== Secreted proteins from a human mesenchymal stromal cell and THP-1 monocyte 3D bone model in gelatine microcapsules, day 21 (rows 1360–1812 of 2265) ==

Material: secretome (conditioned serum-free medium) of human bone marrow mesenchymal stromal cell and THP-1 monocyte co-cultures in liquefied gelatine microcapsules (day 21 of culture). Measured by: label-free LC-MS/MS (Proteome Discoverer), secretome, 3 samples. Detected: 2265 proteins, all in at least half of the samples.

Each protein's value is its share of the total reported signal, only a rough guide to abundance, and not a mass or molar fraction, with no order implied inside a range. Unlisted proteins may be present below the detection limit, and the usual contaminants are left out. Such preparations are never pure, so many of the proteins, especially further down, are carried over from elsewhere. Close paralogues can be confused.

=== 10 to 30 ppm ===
• ARL8A
• ATP6V1C1
• C1QBP
• CAVIN1
• CIRBP
• CNP
• COPZ1
• DSC2
• EHD2
• EIF4A3
• EMILIN2
• ENPP2
• F11R
• FARSB
• FBP2
• FKBP1A
• GALNT2
• GGT1
• GLG1
• HINT1
• HUWE1
• KCTD12
• LIPA
• LOXL1
• LY75
• MVD
• NAGK
• NCSTN
• NENF
• NUP37
• PAXX
• PGM3
• PLEK
• POGLUT3
• POLR2G
• POLR2H
• PPM1F
• PPP1R14B
• PRNP
• PTPRK
• PYGB
• Q1RMK2 ((Bos taurus) IGHM protein)
• RMDN1
• RPL11
• RPL14
• RPL34
• RPL36A
• RPL38
• RPRD1B
• RPS27
• RRM2B
• SATB1
• SCAF11
• SEPHS1
• SIL1
• SLC25A3
• SNX2
• SPTBN2
• TMX1
• TPD52L2
• UBR7
• UCHL5
• WBP2

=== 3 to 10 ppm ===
• A1BG
• ABCF1
• ABI1
• ACAN
• ACOT7
• ACP1
• ACSS2
• ADAM10
• ADAR
• ADD1
• ADISSP
• ADPGK
• ADRM1
• AGL
• AIP
• AK3
• AKAP13
• AKR7A2
• ALDH16A1
• ANGPTL3
• ANXA7
• AOC3
• AP2A2
• AP2S1
• APIP
• APRT
• ARF4
• ARFGAP3
• ARHGEF1
• ARID3A
• ARMT1
• ARPP19
• ARRB1
• ARSA
• ASL
• ATP2A2
• ATP2B4
• ATP5F1E
• ATP5PO
• ATP6AP2
• ATP6V1D
• ATXN2L
• B4GAT1
• BABAM1
• BLVRB
• BTD
• BTF3
• BZW2
• C11orf54
• C11orf68
• C2orf76
• CA12
• CA13
• CADM1
• CARHSP1
• CASP3
• CBFB
• CCAR1
• CCDC12
• CCDC124
• CCDC25
• CCS
• CD2AP
• CD38
• CD46
• CD93
• CDC5L
• CDC73
• CDH6
• CDK1
• CELF2
• CEP170
• CHCHD3
• CHID1
• CHMP3
• CHMP4B
• CHST11
• CIAO1
• CILP2
• CKAP5
• CNTN1
• COL18A1
• COL23A1
• COMT
• CPNE3
• CPVL
• CRABP1
• CRABP2
• CREG1
• CRIP2
• CSDE1
• CSNK2B
• CSTF1
• CSTF3
• CTNNA1
• CUTA
• CWC27
• CYB5R3
• CYC1
• CYFIP1
• DAG1
• DBN1
• DCK
• DCTD
• DCXR
• DDX21
• DDX23
• DDX24
• DDX3X
• DECR1
• DEFB1
• DIDO1
• DNAJA2
• DNAJC1
• DNM1L
• DNMT1
• DNPH1
• DRAP1
• DUSP3
• DYNLL2
• ECHS1
• EFTUD2
• EHD1
• EIF1B
• EIF2B1
• EIF3K
• EIF5
• ELOB
• ENG
• ENSEMBL:ENSBTAP00000033053 ((Bos taurus) 15 kDa protein)
• ENSEMBL:ENSBTAP00000034412 ((Bos taurus) similar to C4b-binding protein alpha chain)
• EPHX1
• EPN1
• EPS15
• ERLIN2
• ETFA
• ETFB
• EVL
• FABP3
• FAM114A1
• FCGR2A
• FHL1
• FN3KRP
• FNTB
• FXN
• GALM
• GET3
• GFPT1
• GGACT
• GIGYF2
• GNPTG
• GOLGB1
• GOLIM4
• GPS1
• GRHPR
• GSTM1
• GTF2F2
• GUSB
• H6PD
• HACD3
• HCFC1
• HDAC1
• HNRNPUL1
• HPD
• HSD17B10
• HSPA13
• IAH1
• ICAM1
• IGBP1
• ISOC1
• ITGA4
• ITGAV
• KCNAB2
• KIF2A
• KLC1
• KRR1
• KYAT3
• LAIR1
• LAMTOR3
• LARS1
• LGALS3
• LMO7
• LNPK
• LONP1
• LRPPRC
• LSM14A
• LSM2
• LSM4
• LUC7L3
• LYAR
• LYPLA1
• MAD2L1
• MAN1A1
• MAN2A1
• MAN2B2
• MAP1LC3B2
• MAP4K4
• MAPRE2
• MDK
• MFAP1
• MICAL1
• MINPP1
• MSRA
• MTPN
• MXRA7
• MXRA8
• MYBBP1A
• MYG1
• NAA15
• NAGLU
• NAXE
• NEO1
• NEXN
• NHLRC2
• NIBAN1
• NIFK
• NIPSNAP3A
• NOMO2
• NPLOC4
• NPTN
• NRAS
• NRP2
• NUP43
• NUP50
• NUTF2
• OGN
• OS9
• P4HA2
• PAFAH1B2
• PAK1
• PAPPA
• PCDH12
• PCM1
• PCYOX1
• PDCL3
• PDLIM7
• PDS5A
• PFAS
• PFDN4
• PFKL
• PGM5
• PGRMC1
• PHB2
• PIN4
• PITPNA
• PLA2G15
• PLAT
• PLAU
• PLAUR
• PLCB2
• POFUT1
• POLE3
• PPM1B
• PPP1R2
• PPP3R1
• PPP4C
• PPP4R2
• PRMT5
• PRPF3
• PRPS1
• PRRC1
• PRRC2A
• PSMC1
• PSMC3
• PSMC5
• PSMC6
• PSMD14
• PSMD9
• PSME3IP1
• PTTG1IP
• PURB
• PVR
• QDPR
• QNG1
• RAB13
• RAB1B
• RAB27A
• RABL6
• RALA
• RANGAP1
• RARRES2
• RBM10
• RBM15
• RBM17
• RCN2
• RENBP
• REPS1
• RGS10
• RHOG
• RMDN3
• RNASEH2B
• RNASEH2C
• RPA1
• RPA2
• RPL10
• RPL13A
• RPL32
• RPL36
• RPL9
• RPS5
• RTCB
• RTN3
• RUFY1
• RWDD1
• SAMHD1
• SART3
• SASH3
• SBDS
• SCARB2
• SCFD1
• SCUBE3
• SCYL2
• SDF2L1
• SEC24D
• SEPTIN6
• SEPTIN9
• SERF2
• SERPINB2
• SERPINI1
• SF3B6
• SGSH
• SH3BP1
• SH3GL1
• SLC16A1
• SLC1A4
• SLC44A1
• SLC4A1AP
• SLK
• SLTM
• SMAP
• SMAP1
• SMARCA5
• SMARCC1
• SMARCE1
• SMOC1
• SMPD1
• SNX12
• SNX5
• SNX6
• SPARCL1
• SRGAP2
• SRPRA
• SRSF3
• STAM
• STX12
• SULT1A1
• SUPT5H
• THOC2
• THYN1
• TIAL1
• TMED7
• TP53I3
• TPD52
• TPK1
• TRAPPC3
• TRIP10
• TRIP11
• TTC38
• TUBB6
• TUBG1
• TXNL4A
• TYMP
• U2SURP
• UAP1
• UBA3
• UBE2Q1
• UBE2R2
• UBFD1
• UPF1
• UPF3B
• UQCRB
• UQCRC1
• UQCRC2
• USP7
• UTRN
• VAMP7
• VAMP8
• VPS26B
• WASF2
• WASHC2A
• WDFY1
• WDR5
• WDR77
• WNK1
• YTHDF3
• ZBTB8OS
• ZC3H15
• ZNF638
• ZNF706
• ZPR1